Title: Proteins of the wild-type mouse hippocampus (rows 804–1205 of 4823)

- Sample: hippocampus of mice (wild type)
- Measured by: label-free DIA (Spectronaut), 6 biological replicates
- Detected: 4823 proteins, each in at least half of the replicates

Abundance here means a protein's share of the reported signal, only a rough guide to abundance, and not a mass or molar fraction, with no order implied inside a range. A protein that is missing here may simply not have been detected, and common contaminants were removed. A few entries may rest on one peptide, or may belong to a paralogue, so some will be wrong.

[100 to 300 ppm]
Phosphatidylserine lipase ABHD16A (Abhd16a); Isobutyryl-CoA dehydrogenase, mitochondrial (Acad8); Medium-chain specific acyl-CoA dehydrogenase, mitochondrial (Acadm); Very long-chain specific acyl-CoA dehydrogenase, mitochondrial (Acadvl); Medium-chain acyl-CoA ligase ACSF2, mitochondrial (Acsf2); Long-chain-fatty-acid--CoA ligase 1 (Acsl1); Beta-centractin (Actr1b); Adenylate cyclase type 9 (Adcy9); Mitochondrial inner membrane m-AAA protease component AFG3L2 (Afg3l2); Arf-GAP with GTPase, ANK repeat and PH domain-containing protein 2 (Agap2); Acylglycerol kinase, mitochondrial (Agk); Putative adenosylhomocysteinase 3 (Ahcyl2); Aminoacyl tRNA synthase complex-interacting multifunctional protein 1 (Aimp1).
Adenylate kinase isoenzyme 5 (Ak5); Aflatoxin B1 aldehyde reductase member 2 (Akr7a2); Delta-1-pyrroline-5-carboxylate synthase (Aldh18a1); Aldehyde dehydrogenase 1A1 (Aldh1a1); Aldehyde dehydrogenase X, mitochondrial (Aldh1b1); Ankyrin-3 (Ank3); Annexin A11 (Anxa11); Coatomer subunit delta (Arcn1); ADP-ribosylation factor 5 (Arf5); ADP-ribosylation factor GTPase-activating protein 1 (Arfgap1); Rho GTPase-activating protein 39 (Arhgap39); Rho guanine nucleotide exchange factor 2 (Arhgef2); ADP-ribosylation factor-like protein 3 (Arl3).
PRA1 family protein 3 (Arl6ip5); ADP-ribosylation factor-like protein 8B (Arl8b); Astrotactin-1 (Astn1); Caytaxin (Atcay); Atlastin-1 (Atl1); Copper transport protein ATOX1 (Atox1); ATP synthase F(0) complex subunit k, mitochondrial (Atp5mk); Large proline-rich protein BAG6 (Bag6); Breast carcinoma-amplified sequence 1 homolog (Bcas1); Bleomycin hydrolase (Blmh); Biliverdin reductase A (Blvra); Flavin reductase (NADPH) (Blvrb); Serine/threonine-protein kinase BRSK1 (Brsk1).
Voltage-dependent calcium channel subunit alpha-2/delta-3 (Cacna2d3); Voltage-dependent calcium channel gamma-8 subunit (Cacng8); Calcyclin-binding protein (Cacybp); Cell adhesion molecule 4 (Cadm4); Calbindin (Calb1); Calcium/calmodulin-dependent protein kinase type II subunit gamma (Camk2g); Calcium/calmodulin-dependent protein kinase type IV (Camk4); Calpain-2 catalytic subunit (Capn2); Calpain-7 (Capn7); Caprin-1 (Caprin1); Cell cycle and apoptosis regulator protein 2 (Ccar2); OX-2 membrane glycoprotein (Cd200); MICOS complex subunit Mic25 (Chchd6).
Cysteine and histidine-rich domain-containing protein 1 (Chordc1); Cytoskeleton-associated protein 5 (Ckap5); Claudin-11 (Cldn11); Clusterin (Clu); Citramalyl-CoA lyase, mitochondrial (Clybl); Calponin-3 (Cnn3); Contactin-2 (Cntn2); Coatomer subunit beta' (Copb2); COP9 signalosome complex subunit 3 (Cops3); COP9 signalosome complex subunit 6 (Cops6); COP9 signalosome complex subunit 7a (Cops7a); Ubiquinone biosynthesis protein COQ9, mitochondrial (Coq9); Coronin-7 (Coro7).
Cytochrome c oxidase subunit 7C, mitochondrial (Cox7c); Complexin-1 (Cplx1); Copine-4 (Cpne4); Copine-7 (Cpne7); Alpha-crystallin B chain (Cryab); Lambda-crystallin homolog (Cryl1); Quinone oxidoreductase (Cryz); Casein kinase II subunit beta (Csnk2b); Cysteine and glycine-rich protein 1 (Csrp1); Cathepsin B (Ctsb); Cullin-3 (Cul3); Cullin-5 (Cul5); Cytochrome b5 type B (Cyb5b).
NADH-cytochrome b5 reductase 3 (Cyb5r3); CYFIP-related Rac1 interactor A (Cyria); Serine/threonine-protein kinase DCLK1 (Dclk1); Dynactin subunit 3 (Dctn3); Spliceosome RNA helicase Ddx39b (Ddx39b); 2,4-dienoyl-CoA reductase [(3E)-enoyl-CoA-producing], mitochondrial (Decr1); Disks large-associated protein 3 (Dlgap3); Dihydrolipoyllysine-residue succinyltransferase component of 2-oxoglutarate dehydrogenase complex, mitochondrial (Dlst); DnaJ homolog subfamily A member 1 (Dnaja1); DnaJ homolog subfamily C member 5 (Dnajc5); Aspartyl aminopeptidase (Dnpep); Inactive dipeptidyl peptidase 10 (Dpp10); Dual specificity protein phosphatase 3 (Dusp3).
Cytoplasmic dynein 1 light intermediate chain 2 (Dync1li2); Enoyl-CoA delta isomerase 1, mitochondrial (Eci1); 116 kDa U5 small nuclear ribonucleoprotein component (Eftud2); EH domain-containing protein 1 (Ehd1); Eukaryotic translation initiation factor 2 subunit 1 (Eif2s1); Eukaryotic translation initiation factor 3 subunit B (Eif3b); Eukaryotic translation initiation factor 3 subunit C (Eif3c); Eukaryotic initiation factor 4A-III (Eif4a3); Eukaryotic translation initiation factor 4E (Eif4e); Eukaryotic translation initiation factor 5 (Eif5); Eukaryotic translation initiation factor 5A-1 (Eif5a); Elongin-B (Elob); Elongin-C (Eloc).
EPM2A-interacting protein 1 (Epm2aip1); Enhancer of rudimentary homolog (Erh); Endoplasmic reticulum resident protein 29 (Erp29); Exocyst complex component 4 (Exoc4); Exocyst complex component 8 (Exoc8); Fatty acid-binding protein, brain (Fabp7); FERM, ARHGEF and pleckstrin domain-containing protein 1 (Farp1); Phenylalanine--tRNA ligase alpha subunit (Farsa); F-box/LRR-repeat protein 16 (Fbxl16); Farnesyl pyrophosphate synthase (Fdps); Ferrochelatase, mitochondrial (Fech); Formin-like protein 1 (Fmnl1); Glucose-6-phosphate 1-dehydrogenase X (G6pdx).
Gamma-aminobutyric acid type B receptor subunit 2 (Gabbr2); Gamma-aminobutyric acid receptor subunit alpha-1 (Gabra1); Cyclin-G-associated kinase (Gak); Gap junction alpha-1 protein (Gja1); Glutaredoxin-3 (Glrx3); Glutaminase kidney isoform, mitochondrial (Gls); Glutaminase liver isoform, mitochondrial (Gls2); Guanine nucleotide-binding protein subunit alpha-11 (Gna11); Guanine nucleotide-binding protein subunit alpha-13 (Gna13); Guanine nucleotide-binding protein G(I)/G(S)/G(O) subunit gamma-7 (Gng7); Glypican-1 (Gpc1); Metabotropic glutamate receptor 2 (Grm2); Metabotropic glutamate receptor 5 (Grm5).
Glycogen synthase kinase-3 alpha (Gsk3a); Glutathione S-transferase omega-1 (Gsto1); Guanylate cyclase soluble subunit beta-1 (Gucy1b1); Histone H2A type 2-C (H2ac20/Hist2h2aa1); Hydroxyacyl-coenzyme A dehydrogenase, mitochondrial (Hadh); Huntingtin-associated protein 1 (Hap1); Hepatoma-derived growth factor-related protein 3 (Hdgfl3); Haloacid dehalogenase-like hydrolase domain-containing protein 3 (Hdhd3); Vigilin (Hdlbp); 3-hydroxyisobutyryl-CoA hydrolase, mitochondrial (Hibch); High mobility group protein B1 (Hmgb1); Heterogeneous nuclear ribonucleoprotein A1 (Hnrnpa1); Heterogeneous nuclear ribonucleoprotein A/B (Hnrnpab).
Heterogeneous nuclear ribonucleoprotein D-like (Hnrnpdl); Heterogeneous nuclear ribonucleoprotein H (Hnrnph1); Basement membrane-specific heparan sulfate proteoglycan core protein (Hspg2); Interleukin enhancer-binding factor 2 (Ilf2); Interleukin enhancer-binding factor 3 (Ilf3); Protein IMPACT (Impact); Inositol polyphosphate 1-phosphatase (Inpp1); Iron-sulfur cluster assembly 1 homolog, mitochondrial (Isca1); Inosine triphosphate pyrophosphatase (Itpa); Kinesin-1 heavy chain (Kif5b); Kinesin light chain 1 (Klc1); Kinesin light chain 2 (Klc2); Laminin subunit beta-2 (Lamb2).
Galectin-related protein (Lgalsl); Lamin-B2 (Lmnb2); Leucine-rich repeat-containing protein 47 (Lrrc47); Acyl-protein thioesterase 2 (Lypla2); Core histone macro-H2A.1 (Macroh2a1); Amine oxidase [flavin-containing] A (Maoa); Amine oxidase [flavin-containing] B (Maob); Dual specificity mitogen-activated protein kinase kinase 4 (Map2k4); MAP6 domain-containing protein 1 (Map6d1); Methionine--tRNA ligase, cytoplasmic (Mars1); S-adenosylmethionine synthase isoform type-2 (Mat2a); Methylcrotonoyl-CoA carboxylase subunit alpha, mitochondrial (Mccc1); Methylcrotonoyl-CoA carboxylase beta chain, mitochondrial (Mccc2).
Malignant T-cell-amplified sequence 1 (Mcts1); Calcium uniporter protein, mitochondrial (Mcu); NADP-dependent malic enzyme, mitochondrial (Me3); Monoglyceride lipase (Mgll); Glutathione S-transferase 3, mitochondrial (Mgst3); Calcium uptake protein 3, mitochondrial (Micu3); Myeloid leukemia factor 2 (Mlf2); MOB-like protein phocein (Mob4); Adenylyltransferase and sulfurtransferase MOCS3 (Mocs3); Metallothionein-3 (Mt3); Mitochondrial amidoxime reducing component 2 (Mtarc2); Mitochondrial carrier homolog 1 (Mtch1); Monofunctional C1-tetrahydrofolate synthase, mitochondrial (Mthfd1l).
Serine/threonine-protein kinase mTOR (Mtor); Myosin regulatory light chain 12B (Myl12b); Nascent polypeptide-associated complex subunit alpha, muscle-specific form (Naca); Nicotinamide phosphoribosyltransferase (Nampt); Neurocalcin-delta (Ncald); Neural cell adhesion molecule 1 (Ncam1); Neurochondrin (Ncdn); Protein NDRG1 (Ndrg1); NADH dehydrogenase [ubiquinone] 1 beta subcomplex subunit 11, mitochondrial (Ndufb11); NADH dehydrogenase [ubiquinone] 1 beta subcomplex subunit 5, mitochondrial (Ndufb5); NADH dehydrogenase [ubiquinone] 1 beta subcomplex subunit 6 (Ndufb6); NADH dehydrogenase [ubiquinone] 1 beta subcomplex subunit 7 (Ndufb7); Ubiquitin-like protein NEDD8 (NEDD8).
Neuronal growth regulator 1 (Negr1); Cysteine desulfurase (Nfs1); Ephexin-1 (Ngef); Neuroligin-3 (Nlgn3); Nucleoside diphosphate kinase B (Nme2); Glycylpeptide N-tetradecanoyltransferase 1 (Nmt1); Nucleophosmin (Npm1); Neuronal pentraxin receptor (Nptxr); Neurogranin (Nrgn); NSFL1 cofactor p47 (Nsfl1c); 5'(3')-deoxyribonucleotidase, cytosolic type (Nt5c); Bis(5'-nucleosyl)-tetraphosphatase [asymmetrical] (Nudt2); Numb-like protein (Numbl).
Nuclear transport factor 2 (Nutf2); Obg-like ATPase 1 (Ola1); 5-oxoprolinase (Oplah); Protein kinase C and casein kinase substrate in neurons protein 2 (Pacsin2); Bifunctional phosphoribosylaminoimidazole carboxylase/phosphoribosylaminoimidazole succinocarboxamide synthetase (Paics); Dual specificity calcium/calmodulin-dependent 3',5'-cyclic nucleotide phosphodiesterase 1B (Pde1b); [Pyruvate dehydrogenase (acetyl-transferring)] kinase isozyme 2, mitochondrial (Pdk2); 3-phosphoinositide-dependent protein kinase 1 (Pdpk1); Prefoldin subunit 2 (Pfdn2); Phosphatidylinositol 5-phosphate 4-kinase type-2 gamma (Pip4k2c); Membrane-associated phosphatidylinositol transfer protein 1 (Pitpnm1); Membrane-associated phosphatidylinositol transfer protein 2 (Pitpnm2); Phospholipase A-2-activating protein (Plaa).
Inactive phospholipase C-like protein 2 (Plcl2); Purine nucleoside phosphorylase (Pnp); NADPH--cytochrome P450 reductase (Por); Liprin-alpha-3 (Ppfia3); Protein phosphatase 1A (Ppm1a); Protein phosphatase methylesterase 1 (Ppme1); Neurabin-2 (Ppp1r9b); Serine/threonine-protein phosphatase 2A 56 kDa regulatory subunit epsilon isoform (Ppp2r5e); Prickle-like protein 2 (Prickle2); Glucosidase 2 subunit beta (Prkcsh); Protein arginine N-methyltransferase 5 (Prmt5); Major prion protein (Prnp); Ribose-phosphate pyrophosphokinase 1 (Prps1).
Proline-rich transmembrane protein 2 (Prrt2); Prostamide/prostaglandin F synthase (Prxl2b); Proteasome subunit alpha type-7 (Psma7); Proteasome subunit beta type-2 (Psmb2); Proteasome subunit beta type-3 (Psmb3); Proteasome subunit beta type-4 (Psmb4); 26S proteasome regulatory subunit 4 (Psmc1); 26S proteasome regulatory subunit 6B (Psmc4); 26S proteasome non-ATPase regulatory subunit 12 (Psmd12); 26S proteasome non-ATPase regulatory subunit 13 (Psmd13); 26S proteasome non-ATPase regulatory subunit 14 (Psmd14); 26S proteasome non-ATPase regulatory subunit 3 (Psmd3); 26S proteasome non-ATPase regulatory subunit 6 (Psmd6).
26S proteasome non-ATPase regulatory subunit 9 (Psmd9); Proteasome activator complex subunit 1 (Psme1); Prothymosin alpha (Ptma); Tyrosine-protein phosphatase non-receptor type 23 (Ptpn23); Ras-related protein Rab-12 (Rab12); Ras-related protein Rab-1B (Rab1b); Ras-related protein Rab-21 (Rab21); Rab3 GTPase-activating protein catalytic subunit (Rab3gap1); Rab3 GTPase-activating protein non-catalytic subunit (Rab3gap2); Ras-related protein Rab-5A (Rab5a); Ras-related protein Rab-5C (Rab5c); Ras-related protein Rab-6B (Rab6b); Geranylgeranyl transferase type-2 subunit alpha (Rabggta).
Rab-like protein 6 (Rabl6); Ras-related protein Ral-A (Rala); Rap1 GTPase-activating protein 2 (Rap1gap2); Arginine--tRNA ligase, cytoplasmic (Rars1); Ras-specific guanine nucleotide-releasing factor 1 (Rasgrf1); Serine hydrolase RBBP9 (Rbbp9); Retinol dehydrogenase 14 (Rdh14); Regulator of G-protein signaling 14 (Rgs14); Transforming protein RhoA (Rhoa); Mitochondrial Rho GTPase 1 (Rhot1); Regulator of microtubule dynamics protein 3 (Rmdn3); Large ribosomal subunit protein uL1 (Rpl10a); Large ribosomal subunit protein uL13 (Rpl13a).
Large ribosomal subunit protein eL15 (Rpl15); Large ribosomal subunit protein eL22 (Rpl22); Large ribosomal subunit protein uL14 (Rpl23); Large ribosomal subunit protein eL27 (Rpl27); Large ribosomal subunit protein uL15 (Rpl27a); Large ribosomal subunit protein uL3 (Rpl3); Large ribosomal subunit protein eL30 (Rpl30); Large ribosomal subunit protein eL32 (Rpl32); Large ribosomal subunit protein eL33 (Rpl35a); Large ribosomal subunit protein eL36 (Rpl36); Large ribosomal subunit protein eL6 (Rpl6); Large ribosomal subunit protein uL30 (Rpl7); Large ribosomal subunit protein uL2 (Rpl8).
Small ribosomal subunit protein uS17 (Rps11); Small ribosomal subunit protein eS12 (Rps12); Small ribosomal subunit protein uS15 (Rps13); Small ribosomal subunit protein uS11 (Rps14); Small ribosomal subunit protein uS9 (Rps16); Small ribosomal subunit protein eS6 (Rps6); Small ribosomal subunit protein eS7 (Rps7); RuvB-like 1 (Ruvbl1); Phosphatidylinositol-3-phosphatase SAC1 (Sacm1l); Small COPII coat GTPase SAR1B (Sar1b); Protein SCAI (Scai); Secretory carrier-associated membrane protein 3 (Scamp3); Sodium channel protein type 2 subunit alpha (Scn2a).
Sterol carrier protein 2 (Scp2); Vesicle-trafficking protein SEC22b (Sec22b); Protein transport protein Sec31A (Sec31a); Septin-2 (Septin2); Neuronal-specific septin-3 (Septin3); Histone-lysine N-methyltransferase SETD7 (Setd7); Splicing factor 3B subunit 2 (Sf3b2); Adapter Sh3bgrl (Sh3bgrl); Endophilin-A2 (Sh3gl1); Solute carrier family 12 member 2 (Slc12a2); Solute carrier family 2, facilitated glucose transporter member 3 (Slc2a3); Vesicular inhibitory amino acid transporter (Slc32a1); Sodium/calcium exchanger 1 (Slc8a1).
STE20-like serine/threonine-protein kinase (Slk); Stromal membrane-associated protein 1 (Smap1); U5 small nuclear ribonucleoprotein 200 kDa helicase (Snrnp200); Small nuclear ribonucleoprotein Sm D2 (Snrpd2); Sorting nexin-1 (Snx1); Sorting nexin-27 (Snx27); Sorting nexin-3 (Snx3); Proto-oncogene tyrosine-protein kinase Src (Src); Spermidine synthase (Srm); Serine racemase (Srr); Serine/arginine repetitive matrix protein 2 (Srrm2); Serine-threonine kinase receptor-associated protein (Strap); Striatin-4 (Strn4).
Syntaxin-7 (Stx7); Syntaxin-binding protein 1 (Stxbp1); Threonine--tRNA ligase 1, cytoplasmic (Tars1); TBC1 domain family member 24 (Tbc1d24); Tubulin-folding cofactor B (Tbcb); Transcription elongation factor A protein-like 3 (Tceal3); Mitochondrial import inner membrane translocase subunit Tim10 (Timm10); Talin-1 (Tln1); Transmembrane protein 65 (Tmem65); Tropomodulin-2 (Tmod2); Tubulin polymerization-promoting protein family member 3 (Tppp3); Nucleoprotein TPR (Tpr); Tumor protein p63-regulated gene 1-like protein (Tprg1l).
Trafficking protein particle complex subunit 3 (Trappc3); Translin (Tsn); Pre-rRNA-processing protein TSR2 homolog (Tsr2); Tetratricopeptide repeat protein 7B (Ttc7b); Twinfilin-1 (Twf1); Thioredoxin reductase 1, cytoplasmic (Txnrd1); Splicing factor U2AF 35 kDa subunit (U2af1); Ubiquitin-conjugating enzyme E2 K (Ube2k); Protein unc-13 homolog A (Unc13a); Urotensin-2 (Uts2); Synaptic vesicle membrane protein VAT-1 homolog-like (Vat1l); Neurosecretory protein VGF (Vgf); Vacuolar protein sorting-associated protein 26A (Vps26a).
Vacuolar protein sorting-associated protein 26B (Vps26b); Vacuolar protein sorting-associated protein VTA1 homolog (Vta1); WASH complex subunit 1 (Washc1); WD repeat-containing protein 13 (Wdr13); WD repeat-containing protein 37 (Wdr37); WD repeat-containing protein 47 (Wdr47); Exportin-7 (Xpo7); Synaptobrevin homolog YKT6 (Ykt6).

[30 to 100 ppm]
Arf-GAP with coiled-coil, ANK repeat and PH domain-containing protein 2 (Acap2); Alpha-centractin (Actr1a); Apoptosis-inducing factor 1, mitochondrial (Aifm1); Late secretory pathway protein AVL9 homolog (Avl9); Phospholipid transfer protein C2CD2L (C2cd2l); Cholesterol 24-hydroxylase (Cyp46a1); DCN1-like protein 3 (Dcun1d3); Density-regulated protein (Denr); Diacylglycerol kinase zeta (Dgkz); Dipeptidyl peptidase 3 (Dpp3); Dynein light chain 1, cytoplasmic (Dynll1); Eukaryotic translation initiation factor 3 subunit F (Eif3f); Exocyst complex component 3 (Exoc3); Oxaloacetate tautomerase Fahd2a, mitochondrial (Fahd2a); Protein FAM136A (Fam136a).
Glycerol kinase (Gk); Histone H1.4 (H1-4); Adenosine 5'-monophosphoramidase HINT2 (Hint2); Hippocalcin-like protein 1 (Hpcal1); Importin-7 (Ipo7); Immunity-related GTPase family Q protein (Irgq); Leucine zipper transcription factor-like protein 1 (Lztfl1); Methylmalonyl-CoA mutase, mitochondrial (Mmut); Mannose-6-phosphate isomerase (Mpi); NCK-interacting protein with SH3 domain (Nckipsd); Nucleolar protein 3 (Nol3); Programmed cell death protein 5 (Pdcd5); Phosphoribosylformylglycinamidine synthase (Pfas); Prefoldin subunit 1 (Pfdn1); Phosphoacetylglucosamine mutase (Pgm3).
Plakophilin-4 (Pkp4); Pyridoxal phosphate homeostasis protein (Plpbp); Phosphomannomutase 1 (Pmm1); Calcineurin subunit B type 1 (Ppp3r1); cAMP-dependent protein kinase type I-alpha regulatory subunit (Prkar1a); PC4 and SFRS1-interacting protein (Psip1); Ras-related protein Rab-35 (Rab35); Ras-related protein Rap-2b (Rap2b); RIMS-binding protein 2 (Rimbp2); Large ribosomal subunit protein uL6 (Rpl9); Small ribosomal subunit protein eS10 (Rps10); Sorting nexin-5 (Snx5); Exportin-1 (Xpo1).